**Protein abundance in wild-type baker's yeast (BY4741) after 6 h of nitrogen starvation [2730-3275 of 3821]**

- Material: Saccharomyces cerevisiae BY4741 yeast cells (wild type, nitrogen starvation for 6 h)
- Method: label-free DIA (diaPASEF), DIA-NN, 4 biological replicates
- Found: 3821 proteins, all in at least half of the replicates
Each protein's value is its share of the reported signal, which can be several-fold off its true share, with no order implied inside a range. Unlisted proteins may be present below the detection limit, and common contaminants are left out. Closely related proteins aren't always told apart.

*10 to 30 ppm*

| gene | protein id |
| --- | --- |
| AAH1 | P53909 |
| ACS1 | Q01574 |
| AGE2 | P40529 |
| AIM25 | P47140 |
| AIR2 | Q12476 |
| ALY1 | P36117 |
| APM2 | P38700 |
| ARG2 | P40360 |
| ARK1 | P53974 |
| ARO10 | Q06408 |
| ASK10 | P48361 |
| ATG1 | P53104 |
| ATG22 | P25568 |
| ATG26 | Q06321 |
| ATG9 | Q12142 |
| AVT4 | P50944 |
| AXL1 | P40851 |
| AZF1 | P41696 |
| BCS1 | P32839 |
| BEM4 | P39011 |
| BER1 | Q06688 |
| BIG1 | P38813 |
| BIO2 | P32451 |
| BNI1 | P41832 |
| BNI5 | P53890 |
| BOI1 | P38041 |
| BRN1 | P38170 |
| BSC5 | P53755 |
| BUD17 | P53727 |
| BUD27 | P43573 |
| BUD7 | Q08754 |
| CAC2 | Q04199 |
| CAF120 | P53836 |
| CAF4 | P36130 |
| CDC15 | P27636 |
| CDC34 | P14682 |
| CEG1 | Q01159 |
| CHS1 | P08004 |
| CHS3 | P29465 |
| CLA4 | P48562 |
| CMR1 | Q12510 |
| CNL1 | Q06333 |
| COG5 | P53951 |
| COG7 | P53195 |
| COQ4 | O13525 |
| COT1 | P32798 |
| COX14 | P39103 |
| COX5A | P00424 |
| CRZ1 | P53968 |
| CSN9 | Q03981 |
| CTK1 | Q03957 |
| CTO1 | P25616 |
| CTR86 | P25355 |
| CTS2 | Q06350 |
| DAL80 | P26343 |
| DBF2 | P22204 |
| DBF20 | P32328 |
| DBP7 | P36120 |
| DCD1 | P06773 |
| DCK1 | Q06409 |
| DCN1 | Q12395 |
| DCW1 | P36091 |
| DEG1 | P31115 |
| DHR2 | P36009 |
| DIA1 | P54005 |
| DIG1 | Q03063 |
| DNF2 | Q12675 |
| DRN1 | P53255 |
| DTR1 | P38125 |
| DUN1 | P39009 |
| DUO1 | P53168 |
| DUS1 | P53759 |
| EAP1 | P36041 |
| ECM2 | P38241 |
| EFM2 | P38347 |
| ELF1 | P36053 |
| ENV7 | Q12003 |
| EPL1 | P43572 |
| ERG29 | P40207 |
| ERJ5 | P43613 |
| ERV2 | Q12284 |
| ESC1 | Q03661 |
| ESF2 | P53743 |
| EXO84 | P38261 |
| FAB1 | P34756 |
| FAD1 | P38913 |
| FAR11 | P53917 |
| FCF2 | Q12035 |
| FHL1 | P39521 |
| FMP25 | Q08023 |
| FMP32 | P43557 |
| FMS1 | P50264 |
| FUN19 | P28003 |
| FUN26 | P31381 |
| GAL11 | P19659 |
| GCG1 | P32656 |
| GCN5 | Q03330 |
| GDE1 | Q02979 |
| GEF1 | P37020 |
| GEP7 | P53171 |
| GIP4 | P39732 |
| GIS4 | Q04233 |
| GLC8 | P41818 |
| GNT1 | Q12096 |
| GPB1 | Q08886 |
| GPB2 | P39717 |
| GPI12 | P23797 |
| GPN2 | Q08726 |
| GPN3 | Q06543 |
| GRC3 | Q07845 |
| GRX4 | P32642 |
| GTB1 | Q04924 |
| GTF1 | P53260 |
| GTR1 | Q00582 |
| HAA1 | Q12753 |
| HCS1 | P34243 |
| HFI1 | Q12060 |
| HIR2 | P32480 |
| HLJ1 | P48353 |
| HMX1 | P32339 |
| HPM1 | P40481 |
| HSF1 | P10961 |
| HSH49 | Q99181 |
| HST1 | P53685 |
| HUL5 | P53119 |
| IDS2 | P46958 |
| IES4 | Q08561 |
| IFH1 | P39520 |
| IFM1 | P25038 |
| INP51 | P40559 |
| INP52 | P50942 |
| IRA2 | P19158 |
| IRC21 | Q04772 |
| ISM1 | P48526 |
| ISU1 | Q03020 |
| ITC1 | P53125 |
| JIP4 | Q03361 |
| JSN1 | P47135 |
| KAP114 | P53067 |
| KAP122 | P32767 |
| KHA1 | P40309 |
| KIN2 | P13186 |
| KRE6 | P32486 |
| KSP1 | P38691 |
| KSS1 | P14681 |
| KXD1 | P53158 |
| LAM5 | P43560 |
| LCB4 | Q12246 |
| LDH1 | P38139 |
| LEA1 | Q08963 |
| LEU2 | P04173 |
| LOS1 | P33418 |
| LRP1 | P38801 |
| LTE1 | P07866 |
| MAF1 | P41910 |
| MAG1 | P22134 |
| MAK16 | P10962 |
| MBP1 | P39678 |
| MDL1 | P33310 |
| MDS3 | P53094 |
| MED1 | Q12321 |
| MED8 | P38304 |
| MEH1 | Q02205 |
| MET18 | P40469 |
| MID2 | P36027 |
| MIX23 | P38162 |
| MLS1 | P30952 |
| MMT2 | Q08970 |
| MNE1 | P24720 |
| MNT3 | P40549 |
| MOB1 | P40484 |
| MOG1 | P47123 |
| MON1 | P53129 |
| MPT5 | P39016 |
| MRE11 | P32829 |
| MRH4 | P53166 |
| MRM1 | P25270 |
| MRPL11 | P36521 |
| MRPL32 | P25348 |
| MRPL36 | P36531 |
| MRPL4 | P36517 |
| MRPL50 | P53724 |
| MRPL7 | P36519 |
| MRPS28 | P21771 |
| MRPS8 | Q03799 |
| MRS1 | P07266 |
| MSB3 | P48566 |
| MSE1 | P48525 |
| MSM1 | P22438 |
| MSS2 | P40990 |
| MSS4 | P38994 |
| MTF2 | P10849 |
| MTM1 | P53320 |
| MVB12 | P42939 |
| NAM2 | P11325 |
| NBA1 | Q08229 |
| NBL1 | Q3E7Y6 |
| NHA1 | Q99271 |
| NIT2 | P47016 |
| NMA2 | P53204 |
| NNR1 | P40165 |
| NNT1 | Q05874 |
| NOC3 | Q07896 |
| NPR1 | P22211 |
| NPR2 | P39923 |
| NRP1 | P32770 |
| NST1 | P53935 |
| NTC20 | P38302 |
| NUF2 | P33895 |
| NUP1 | P20676 |
| NVJ1 | P38881 |
| OCA5 | P38738 |
| OCT1 | P35999 |
| OMA1 | P36163 |
| OMS1 | Q06668 |
| ORC4 | P54791 |
| OXA1 | P39952 |
| PAL1 | Q05518 |
| PAM18 | Q07914 |
| PBP1 | P53297 |
| PBP4 | Q07362 |
| PCF11 | P39081 |
| PCL7 | P40186 |
| PCT1 | P13259 |
| PDC2 | P32896 |
| PDH1 | Q12428 |
| PDR1 | P12383 |
| PDR15 | Q04182 |
| PEP3 | P27801 |
| PET112 | P33893 |
| PET54 | P10834 |
| PET8 | P38921 |
| PEX1 | P24004 |
| PEX22 | P39718 |
| PEX30 | Q06169 |
| PHO23 | P50947 |
| PIG2 | P40187 |
| PIK1 | P39104 |
| PIN3 | Q06449 |
| PKH3 | Q03306 |
| PKP1 | P40530 |
| PMT3 | P47190 |
| PMT5 | P52867 |
| PMT7 | Q06644 |
| POG1 | P40473 |
| POL3 | P15436 |
| POP5 | P28005 |
| POR2 | P40478 |
| POX1 | P13711 |
| PPZ2 | P33329 |
| PRI2 | P20457 |
| PRK1 | P40494 |
| PRP21 | P32524 |
| PRP22 | P24384 |
| PRP42 | Q03776 |
| PRP6 | P19735 |
| PRP9 | P19736 |
| PTC6 | P25646 |
| PUT4 | P15380 |
| RAD18 | P10862 |
| RAD3 | P06839 |
| RAD52 | P06778 |
| RAD7 | P06779 |
| RCM1 | P53972 |
| RCO1 | Q04779 |
| REX4 | Q08237 |
| RGC1 | Q06108 |
| RGP1 | P16664 |
| RIM15 | P43565 |
| RIO1 | Q12196 |
| RKM2 | Q03942 |
| RKM3 | P38222 |
| RKM4 | Q12504 |
| RKM5 | Q12367 |
| RMD5 | Q12508 |
| RMD8 | P43620 |
| ROG3 | P43602 |
| RPC17 | P47076 |
| RPF1 | P38805 |
| RRP8 | P38961 |
| RSC1 | P53236 |
| RSM10 | Q03201 |
| RSM18 | P40033 |
| RTC1 | Q08281 |
| RTT107 | P38850 |
| RXT3 | Q07458 |
| SAC7 | P17121 |
| SAP30 | P38429 |
| SAS4 | Q04003 |
| SCW11 | P53189 |
| SDH7 | Q04401 |
| SEC2 | P17065 |
| SED5 | Q01590 |
| SEG2 | P34250 |
| SEN34 | P39707 |
| SGF29 | P25554 |
| SHY1 | P53266 |
| SIF2 | P38262 |
| SIP2 | P34164 |
| SKG3 | Q06315 |
| SKG6 | P32900 |
| SKI7 | Q08491 |
| SKN1 | P33336 |
| SKP2 | P42843 |
| SLH1 | P53327 |
| SLK19 | Q08581 |
| SLM4 | P38247 |
| SLN1 | P39928 |
| SMM1 | P53720 |
| SMX2 | P40204 |
| SNF8 | Q12483 |
| SNU56 | Q03782 |
| SNX41 | Q04053 |
| SOV1 | Q04748 |
| SPB4 | P25808 |
| SPC25 | P40014 |
| SPE2 | P21182 |
| SPO14 | P36126 |
| SPP41 | P38904 |
| SPT3 | P06844 |
| SPT7 | P35177 |
| SRB5 | P32585 |
| SRC1 | Q03707 |
| SRL2 | Q12020 |
| SSL1 | Q04673 |
| SSL2 | Q00578 |
| STB3 | Q12427 |
| STE12 | P13574 |
| STE13 | P33894 |
| STE18 | P18852 |
| STE20 | Q03497 |
| STP22 | P25604 |
| SUM1 | P46676 |
| SWD3 | P38123 |
| SWR1 | Q05471 |
| TAD1 | P53065 |
| TAF10 | Q12030 |
| TAF2 | P23255 |
| TDA2 | P40045 |
| TFA2 | P36145 |
| TFB3 | Q03290 |
| TFB6 | Q08816 |
| TGL5 | Q12043 |
| THI80 | P35202 |
| TIM12 | P32830 |
| TMA10 | Q06177 |
| TMN2 | Q04562 |
| TOD6 | P34219 |
| TPK3 | P05986 |
| TPT1 | Q12272 |
| TRI1 | Q05024 |
| TRM13 | Q12383 |
| TRS23 | Q03784 |
| TRS65 | P32893 |
| TRS85 | P46944 |
| UBP10 | P53874 |
| UFE1 | P41834 |
| UGA4 | P32837 |
| UME1 | Q03010 |
| URH1 | Q04179 |
| UTP30 | P36144 |
| VMA22 | P38784 |
| VMS1 | Q04311 |
| VPS25 | P47142 |
| VPS53 | P47061 |
| VPS60 | Q03390 |
| WHI4 | Q07655 |
| YAF9 | P53930 |
| YAP1801 | P38856 |
| YBL059W | P34224 |
| YBR225W | P38321 |
| YBR241C | P38142 |
| YBR255C-A | Q3E776 |
| YCR016W | P25617 |
| YCR043C | P25361 |
| YCR051W | P25631 |
| YCT1 | Q12235 |
| YDL157C | Q12082 |
| YDR381C-A | Q3E6R5 |
| YFH1 | Q07540 |
| YFR045W | P43617 |
| YGL185C | P53100 |
| YGR283C | P53336 |
| YHC1 | Q05900 |
| YJL049W | P47048 |
| YJL070C | P40361 |
| YKE2 | P52553 |
| YKR078W | P36158 |
| YKU70 | P32807 |
| YLL032C | Q07834 |
| YLL056C | Q12177 |
| YLR001C | Q07895 |
| YLR108C | Q12259 |
| YML108W | Q03759 |
| YMR114C | Q04471 |
| YMR124W | P39523 |
| YND1 | P40009 |
| YNL011C | P53980 |
| YNL040W | P53960 |
| YNL050C | P53952 |
| YNL095C | P53932 |
| YOR020W-A | Q3E824 |
| YOR111W | Q99210 |
| YOR238W | Q08634 |
| YOR304C-A | O14468 |
| YOS9 | Q99220 |
| YPL150W | Q12152 |
| YPL229W | Q99395 |
| YPT35 | P38815 |
| YTA6 | P40328 |
| YUH1 | P35127 |

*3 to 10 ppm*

| gene | accession |
| --- | --- |
| ADD37 | Q03233 |
| AIM10 | P39965 |
| ART10 | P18634 |
| ATG11 | Q12527 |
| ATG4 | P53867 |
| ATP25 | Q03153 |
| BUD13 | P46947 |
| CBP2 | P03874 |
| CDD1 | Q06549 |
| CIN2 | P46670 |
| CNM67 | P53865 |
| COG8 | Q04632 |
| CTF18 | P49956 |
| CUE3 | P53137 |
| CUL3 | P53202 |
| CWC22 | P53333 |
| CWC27 | Q02770 |
| CWP1 | P28319 |
| DFM1 | Q12743 |
| DNF3 | Q12674 |
| DPB3 | P27344 |
| DSC3 | Q12015 |
| DYN1 | P36022 |
| ESC2 | Q06340 |
| FAR3 | P46671 |
| FMN1 | Q03778 |
| FMP33 | P46998 |
| FYV10 | P40492 |
| FYV6 | P53913 |
| FZO1 | P38297 |
| GAL83 | Q04739 |
| GCR2 | Q01722 |
| GIS1 | Q03833 |
| GPI10 | P30777 |
| GPI15 | P53961 |
| GRX6 | Q12438 |
| GTT2 | Q12390 |
| GYL1 | Q04322 |
| GYP6 | P32806 |
| HNT2 | P49775 |
| HSP30 | P25619 |
| HST2 | P53686 |
| ICL2 | Q12031 |
| IES2 | P40154 |
| IKI1 | P38874 |
| IRE1 | P32361 |
| IXR1 | P33417 |
| LAM1 | P38851 |
| LCB5 | Q06147 |
| LIP2 | Q06005 |
| MAK10 | Q02197 |
| MEF2 | P39677 |
| MEP1 | P40260 |
| MET8 | P15807 |
| MRF1 | P30775 |
| MRX1 | P40050 |
| MSH3 | P25336 |
| MSI1 | P13712 |
| MSY1 | P48527 |
| MZM1 | Q03429 |
| NAF1 | P53919 |
| NCS2 | P53923 |
| NDC80 | P40460 |
| NTA1 | P40354 |
| ORC1 | P54784 |
| ORM2 | Q06144 |
| OSW7 | P43611 |
| PEX6 | P33760 |
| PGS1 | P25578 |
| PIN2 | Q12057 |
| PKH1 | Q03407 |
| PPH22 | P23595 |
| PSY2 | P40164 |
| PXR1 | P53335 |
| RAV2 | Q03956 |
| RCY1 | P39531 |
| RFA3 | P26755 |
| RHB1 | P25378 |
| RIC1 | P40395 |
| RIM11 | P38615 |
| RLF2 | Q12495 |
| RRP40 | Q08285 |
| RRT2 | P38332 |
| RSM26 | P47141 |
| SAP185 | P40856 |
| SCY1 | P53009 |
| SDA1 | P53313 |
| SDC1 | Q03323 |
| SKO1 | Q02100 |
| SLX9 | P53251 |
| SMC4 | Q12267 |
| SPC97 | P38863 |
| SPS19 | P32573 |
| SPT2 | P06843 |
| SPT20 | P50875 |
| SQS1 | P53866 |
| SSN3 | P39073 |
| STR3 | P53101 |
| SWD1 | P39706 |
| SWI4 | P25302 |
| SWS2 | P53937 |
| SYF1 | Q04048 |
| TAF7 | Q05021 |
| TCO89 | Q08921 |
| TDA5 | Q06417 |
| TFC3 | P34111 |
| TGL2 | P54857 |
| THG1 | P53215 |
| TPO5 | P36029 |
| TRM12 | Q04235 |
| TRS120 | Q04183 |
| UBX5 | Q06682 |
| URK1 | P27515 |
| USE1 | P53146 |
| VAM3 | Q12241 |
| VAM6 | Q07468 |
| VPS28 | Q02767 |
| VPS3 | P23643 |
| VPS36 | Q06696 |
| VPS64 | Q03944 |
| YAP6 | Q03935 |
| YCS4 | Q06156 |
| YDR109C | Q04585 |
| YDR476C | Q03362 |
| YGL114W | P53134 |
| YKL075C | P36083 |
| YKU80 | Q04437 |
| YLR118C | Q12354 |
| YMR160W | Q03823 |
| YNL320W | P42840 |
| YPL109C | Q02981 |
| YPL245W | Q12179 |
| YPR172W | Q06608 |
| YVC1 | Q12324 |
| YVH1 | Q02256 |